== CELE_F32D8.5, Transmembrane protein 70 homolog, mitochondrial, Caenorhabditis elegans ==

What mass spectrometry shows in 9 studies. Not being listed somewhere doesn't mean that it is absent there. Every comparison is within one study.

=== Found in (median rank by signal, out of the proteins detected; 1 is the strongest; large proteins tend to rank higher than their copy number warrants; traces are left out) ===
gonad | rank 1400 of 2700 (1 study)
whole body | rank 2100 of 5100 (4 studies, 1300 to 2800)
whole organism | rank 2800 of 4800 (2 studies, 2400 to 3300)
whole animal | rank 3400 of 5500 (2 studies)

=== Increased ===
whole adult Caenorhabditis elegans worms fed E. coli HT115 | ncl-1 RNAi vs control RNAi at adult day 12 | 1.5-fold (n=5)

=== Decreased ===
whole adult C. elegans worms | daf-2(e1370) vs wild type, both at day 15 of adulthood | 10-fold (n=4)

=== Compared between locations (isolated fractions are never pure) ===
Caenorhabditis elegans | gonad vs intestine | 3.5-fold higher (n=3)